## Lysophosphatidic acid receptor 1 (Lpar1) in Mus musculus

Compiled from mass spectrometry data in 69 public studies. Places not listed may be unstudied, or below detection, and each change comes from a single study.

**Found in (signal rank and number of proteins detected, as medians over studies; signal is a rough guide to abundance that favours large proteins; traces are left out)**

dorsal root ganglion; #1500 of 8800 (2 studies, 920 to 2000)
circle of Willis; #1400 of 4000 (1 study)
superior mesenteric artery; #1200 of 2400 (1 study)
sciatic nerve; #2500 of 6700 (4 studies, 1500 to 2900)
stomach; #3000 of 7700 (3 studies, 2800 to 3900)
corpus callosum; #2400 of 5100 (2 studies, 1600 to 3200)
jejunum; #3000 of 7600 (2 studies, 1900 to 4100)
cortex; #2900 of 6700 (1 study)
embryonic fibroblasts; #3300 of 8200 (5 studies, 1800 to 4700)
skin fibroblasts; #2900 of 5400 (1 study)
intestine; #3600 of 7800 (2 studies, 3000 to 4100)
lung; #4000 of 8400 (5 studies, 3300 to 4500)
thoracic aorta; #3900 of 7900 (1 study)
hippocampus; #3500 of 6000 (5 studies, 2400 to 4900)
brain; #3900 of 7500 (10 studies, middle half 3400 to 5100)
colon; #4300 of 8800 (3 studies, 3600 to 5200)
small intestine; #3300 of 5200 (1 study)
fibroblasts; #4200 of 7900 (1 study)
spleen; #4300 of 8200 (4 studies, 4100 to 4900)
tenocytes; #3800 of 6200 (1 study)
cerebellum; #3900 of 6600 (5 studies, 1800 to 4800)
pericytes; #3400 of 5000 (1 study)
somites; #4400 of 7500 (1 study)
mast cells; #4100 of 6600 (1 study)
intestinal epithelial cells; #4500 of 7300 (1 study)
anterior presomitic mesoderm; #4600 of 7500 (1 study)
skeletal muscle; #4600 of 7500 (2 studies, 3300 to 6000)
large intestine; #4600 of 7300 (1 study)
posterior presomitic mesoderm; #4800 of 7400 (1 study)
C2C12 cells; #5000 of 7200 (1 study)
striatum; #5500 of 8300 (2 studies, 5100 to 5800)
testis; #5700 of 8600 (1 study)
thalamus; #5900 of 8800 (1 study)
kidney; #6300 of 9400 (2 studies, 5400 to 7100)

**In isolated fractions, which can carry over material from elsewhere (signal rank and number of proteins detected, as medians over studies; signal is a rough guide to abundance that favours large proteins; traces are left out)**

tail tendon, high salt/SDS extract; #140 of 1100 (1 study)
embryonic stem cells, cell surface; #250 of 1000 (1 study)
brain and spinal cord, myelin; #1000 of 4400 (1 study)

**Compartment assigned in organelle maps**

plasma membrane; liver

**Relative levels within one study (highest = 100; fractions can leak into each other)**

brain 100, kidney 23, liver 14
dorsal root ganglion 100, sciatic nerve 58, dorsal spinal cord 37, paw skin 18
fractions of neural stem cells: nucleus 100, whole 33, cytosol 24
fractions of 4T1 cells: small extracellular vesicles 100, blebbisomes 78, 2800 g pellet 39, large extracellular vesicles 20

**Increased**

anti-CD40 (40 h) vs naive [B cells purified from lymph nodes of adult C57BL/6 mice]: quantified only in CD40 (n=3)
4 weeks vs 1 week of age [brain of C57BL/6J mice]: 3x (n=9)
Zbed6 knockout vs wild type [C2C12 mouse myoblast cells]: 1.6x
T-cadherin siRNA vs control siRNA [C2C12 mouse myotubes]: 1.6x (n=4)
CYLD-deficient vs wild-type, day 3 of reprogramming [mouse embryonic fibroblasts and early iPSC colonies during reprogramming with Yamanaka factors]: 1.8x (n=3)
2i + LIF medium vs serum + LIF medium [46C mouse embryonic stem cells]: 6.4x (n=2)
IL-4 vs untreated [cultured primary mouse mast cells]: 1.6x (n=4)
IgE and IL-4 vs untreated [cultured primary mouse mast cells]: 1.6x (n=4)
IgE, IL-4 and IL-33 vs untreated [cultured primary mouse mast cells]: 1.6x (n=4)
4 weeks vs 1 week of age [spleen of C57BL/6J mice]: 5.5x (n=10)

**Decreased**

day 3 vs day 0 of reprogramming, wild-type [mouse embryonic fibroblasts and early iPSC colonies during reprogramming with Yamanaka factors]: 2.3x (n=3)
day 3 vs day 0 of reprogramming, CYLD-deficient [mouse embryonic fibroblasts and early iPSC colonies during reprogramming with Yamanaka factors]: 1.6x (n=3)
serum/LIF steady state vs 2iL ground state [mouse E14Tg2a embryonic stem cells]: quantified only in 2iL ground state (n=3)
2iL to serum/LIF for 1 day vs 2iL [mouse E14Tg2a embryonic stem cells]: quantified only in 2iL ground state (n=3)
2iL to serum/LIF for 3 days vs 2iL [mouse E14Tg2a embryonic stem cells]: quantified only in 2iL ground state (n=3)
2iL to serum/LIF for 7 days vs 2iL [mouse E14Tg2a embryonic stem cells]: quantified only in 2iL ground state (n=3)

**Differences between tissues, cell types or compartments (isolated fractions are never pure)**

brain capillary fraction vs whole brain lysate [Mus musculus]: 2.6x higher (n=4)
dorsal spinal cord vs dorsal root ganglia [Mus musculus]: 2.7x lower (n=6)
kidney vs brain [Mus musculus]: 4.5x lower (n=2)
liver vs brain [Mus musculus]: 7.4x lower (n=2)
nucleus vs whole cell input [mouse neural stem cells]: 3.1x higher (n=4)
nucleus vs cytosol [mouse neural stem cells]: 4.2x higher (n=4)

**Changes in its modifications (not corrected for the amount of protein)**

S341 phosphorylation (P61793): dexamethasone vs untreated, both insulin-stimulated [mouse 3T3-L1 adipocytes differentiated in culture]: 2.4x lower (n=4)
S341 phosphorylation (P61793): TNF vs untreated, both insulin-stimulated [mouse 3T3-L1 adipocytes differentiated in culture]: 2x higher (n=4)
S344 phosphorylation (P61793): 72 h of epiblast-like cell induction vs untreated [mouse embryonic stem cells (E14TG2a) differentiated towards epiblast-like cells]: 3.9x lower (n=4)
S346 phosphorylation (P61793): dexamethasone vs untreated, both insulin-stimulated [mouse 3T3-L1 adipocytes differentiated in culture]: 4.5x lower (n=4)
S346 phosphorylation (P61793): TNF vs untreated, both insulin-stimulated [mouse 3T3-L1 adipocytes differentiated in culture]: 2.1x higher (n=4)
S346 phosphorylation (P61793): dexamethasone vs untreated, both unstimulated [mouse 3T3-L1 adipocytes differentiated in culture]: 3.2x lower (n=4)
S346 phosphorylation (P61793): 72 h of epiblast-like cell induction vs untreated [mouse embryonic stem cells (E14TG2a) differentiated towards epiblast-like cells]: 4.2x lower (n=4)
S346 phosphorylation (P61793): Fgfr2 lacking exon 18 overexpression vs GFP [mouse NMuMG mammary epithelial cells stably expressing the indicated construct]: quantified only in Fgfr2-dE18 (n=4)
S347 phosphorylation (P61793): insulin stimulation vs no insulin, both untreated [3T3-L1 adipocytes differentiated in culture from fibroblasts]: 1.8x lower (n=4)
S347 phosphorylation (P61793): dexamethasone vs untreated, both insulin-stimulated [mouse 3T3-L1 adipocytes differentiated in culture]: 4.5x lower (n=4)
S347 phosphorylation (P61793): TNF vs untreated, both insulin-stimulated [mouse 3T3-L1 adipocytes differentiated in culture]: 2.1x higher (n=4)
S347 phosphorylation (P61793): dexamethasone vs untreated, both unstimulated [mouse 3T3-L1 adipocytes differentiated in culture]: 3.2x lower (n=4)
S347 phosphorylation (P61793): 72 h of epiblast-like cell induction vs untreated [mouse embryonic stem cells (E14TG2a) differentiated towards epiblast-like cells]: 3.9x lower (n=4)
S358 phosphorylation (P61793): 30 min of epiblast-like cell induction vs untreated [mouse embryonic stem cells (E14TG2a) differentiated towards epiblast-like cells]: 6.8x lower (n=4)
S358 phosphorylation (P61793): 1 h of epiblast-like cell induction vs untreated [mouse embryonic stem cells (E14TG2a) differentiated towards epiblast-like cells]: 8.1x lower (n=4)
T338 phosphorylation (P61793): BCNU and auranofin (2 h) vs untreated, both without insulin [3T3-L1 adipocytes differentiated in culture from fibroblasts]: 8.1x lower (n=4)
T351 phosphorylation (P61793): dexamethasone vs untreated, both insulin-stimulated [mouse 3T3-L1 adipocytes differentiated in culture]: 4.5x lower (n=4)
T351 phosphorylation (P61793): TNF vs untreated, both insulin-stimulated [mouse 3T3-L1 adipocytes differentiated in culture]: 2.1x higher (n=4)
T351 phosphorylation (P61793): dexamethasone vs untreated, both unstimulated [mouse 3T3-L1 adipocytes differentiated in culture]: 3.2x lower (n=4)